**Rattus norvegicus Cd9 – CD9 antigen**

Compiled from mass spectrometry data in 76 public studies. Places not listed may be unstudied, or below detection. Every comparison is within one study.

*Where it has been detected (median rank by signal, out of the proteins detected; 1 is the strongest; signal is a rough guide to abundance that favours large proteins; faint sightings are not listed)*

• trigeminal ganglion [no. 79 of 4800 (1 study)]
• cochlea [no. 56 of 2000 (1 study)]
• spinal dorsal horn [no. 81 of 1700 (1 study)]
• spinal cord [no. 150 of 5500 (4 studies, 89 to 320)]
• glomerulus [no. 170 of 6200 (1 study)]
• cultured neuronal cells [no. 200 of 6300 (1 study)]
• blood [no. 100 of 1400 (1 study)]
• tendon [no. 66 of 220 (1 study)]
• PC12 cells [no. 300 of 3900 (1 study)]
• lateral septum [no. 340 of 3800 (1 study)]
• bone marrow mesenchymal stromal cells [no. 480 of 7300 (1 study)]
• kidney tubules [no. 500 of 5900 (1 study)]
• cerebral cortex [no. 430 of 3900 (1 study)]
• NR8383 cells [no. 440 of 3700 (2 studies, 130 to 760)]
• bronchoalveolar lavage fluid [no. 170 of 470 (1 study)]
• neocortex [no. 510 of 3300 (1 study)]
• lung [no. 760 of 5100 (3 studies, 210 to 1800)]
• cerebellar white matter [no. 860 of 4900 (1 study)]
• submandibular gland [no. 840 of 4700 (1 study)]
• brain [no. 710 of 3200 (9 studies, middle half 250 to 1200)]
• colon [no. 600 of 1800 (1 study)]
• spleen [no. 730 of 2600 (1 study)]
• hippocampus [no. 970 of 4400 (9 studies, middle half 670 to 1200)]
• right ventricle [no. 1100 of 5300 (1 study)]
• biotube graft [no. 590 of 1600 (1 study)]
• medial prefrontal cortex [no. 1000 of 4500 (1 study)]
• atrial cardiomyocytes [no. 1000 of 4400 (1 study)]
• periodontal ligament [no. 400 of 600 (1 study)]
• urine [no. 720 of 1900 (1 study)]
• C6 cells [no. 560 of 1100 (2 studies, 240 to 870)]
• frontal cortex [no. 1300 of 5800 (2 studies, 710 to 1900)]
• primitive heart tube [no. 1500 of 7100 (1 study)]
• medial amygdala [no. 1300 of 4500 (1 study)]
• kidney [no. 1300 of 4000 (6 studies, 1200 to 2400)]
• left atrium [no. 1600 of 5600 (1 study)]
• prostate [no. 1300 of 3900 (1 study)]
• right atrium [no. 1800 of 5700 (1 study)]
• left ventricle [no. 1800 of 5400 (1 study)]
• muscle [no. 950 of 1400 (1 study)]
• astrocytes [no. 1200 of 2200 (2 studies, 140 to 2300)]
• cardiomyocyte-neuron co-culture [no. 1300 of 2500 (1 study)]
• heart left ventricle [no. 1500 of 3300 (3 studies, 1500 to 1900)]
• RCS cells [no. 1700 of 3400 (1 study)]
• oligodendrocyte precursor cells [no. 1800 of 3400 (1 study)]
• heart [no. 2100 of 4400 (7 studies, 910 to 2400)]
• cardiomyocytes [no. 1800 of 3000 (1 study)]
• cerebellum molecular layer [no. 2300 of 5100 (1 study)]
• cardiac fibroblasts [no. 1800 of 2800 (1 study)]
• liver [no. 2100 of 3700 (2 studies, 1100 to 3100)]
• neurointermediate lobe of pituitary [no. 3000 of 7000 (1 study)]
• heart primordium [no. 4000 of 7200 (1 study)]

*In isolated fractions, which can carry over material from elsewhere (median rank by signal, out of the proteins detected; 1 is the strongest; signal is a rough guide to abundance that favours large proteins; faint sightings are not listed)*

• C6 cells, extracellular vesicles [no. 8 of 140 (1 study)]
• L6 myoblasts, membranes [no. 250 of 6200 (1 study)]
• cultured neuronal cells, culture medium [no. 180 of 2900 (1 study)]
• brain, synaptic vesicles [no. 200 of 2300 (2 studies)]
• C6 cells, culture medium [no. 140 of 630 (1 study)]
• striatum, membranes [no. 630 of 2400 (1 study)]
• frontal cortex, synaptosomes [no. 1900 of 6700 (1 study)]

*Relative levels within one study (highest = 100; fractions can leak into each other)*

• right ventricle 100, left atrium 58, left ventricle 41, right atrium 32
• lung 100, brain 73, spleen 20, heart 15, down to testis 2
• lung 100, kidney 22, testis 4
• microvascular fragment spheroids 100, angiotumoroids 52, tumor cell spheroids 25

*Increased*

• angiotumoroid (tumor cells plus microvascular fragments) vs tumor cell spheroid, in angiotumoroids of primary rat breast tumor cells co-cultured with adipose-derived microvascular fragments in low-attachment culture vs spheroids of primary rat breast tumor cells grown in low-attachment culture: 2-fold (n=4)
• 6 days of differentiation vs undifferentiated, in primary oligodendrocyte precursor cells from neonatal rat cortex, differentiated in culture: 3.5-fold (n=2)
• Torin1 vs untreated, Fam134a knockout, in rat RCS chondrosarcoma cells: 1.8-fold (n=4)
• Torin1 vs untreated, Fam134a/b/c triple knockout, in rat RCS chondrosarcoma cells: 1.9-fold (n=4)
• Torin1 vs untreated, Tex264 knockout, in rat RCS chondrosarcoma cells: 1.5-fold (n=4)

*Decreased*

• angiotumoroid (tumor cells plus microvascular fragments) vs microvascular fragment spheroid, in angiotumoroids of primary rat breast tumor cells co-cultured with adipose-derived microvascular fragments in low-attachment culture vs spheroids of rat adipose-derived microvascular fragments grown in low-attachment culture: 1.8-fold (n=4)
• bile acid diet (1% w/w, 10 days) vs control diet, in colonic epithelial cells isolated from male Wistar Munich rats: 1.3-fold (n=5)
• NHE6 knockout vs wild type, in hippocampus of 8.5-month-old male rats: 1.3-fold (n=7)
• 1 day of differentiation vs undifferentiated myoblasts, in membrane-enriched fraction of rat L6 myoblast cell line differentiated into myotubes: 1.6-fold (n=3)
• 3 days of differentiation vs undifferentiated myoblasts, in membrane-enriched fraction of rat L6 myoblast cell line differentiated into myotubes: 1.9-fold (n=3)
• 7-day myotubes vs undifferentiated myoblasts, in membrane-enriched fraction of rat L6 myoblast cell line differentiated into myotubes: 2.7-fold (n=3)

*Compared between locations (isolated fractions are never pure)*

• synaptic vesicle fraction vs synaptosome fraction, in Rattus norvegicus brain: 3.7-fold higher (n=3)
• brain vs liver, in Rattus norvegicus: quantified only in brain (n=3)
• C6 glioma cells vs astrocytes, in Rattus norvegicus: 1.7-fold lower (n=11)
• defect callus with scaffold vs contralateral bone, diabetic rats, 21 days, in femoral bone tissue of rats: 1.3-fold lower (n=4)
• kidney vs lung, in Rattus norvegicus: 8.7-fold lower (n=8, technical repeats)
• tubules vs glomeruli, after ex vivo perifusion, in Rattus norvegicus: 4.1-fold lower (n=3)
• liver vs brain, in Rattus norvegicus: 35-fold lower (n=8, technical repeats)
• lung vs kidney, in Rattus norvegicus: 4.2-fold higher (n=4)
• right atrium vs right ventricle, in heart tissue of rats: 2.6-fold lower (n=3)
• skeletal muscle vs heart, in Rattus norvegicus: 2.4-fold lower (n=8, technical repeats)
• testis vs kidney, in Rattus norvegicus: 5.6-fold lower (n=4)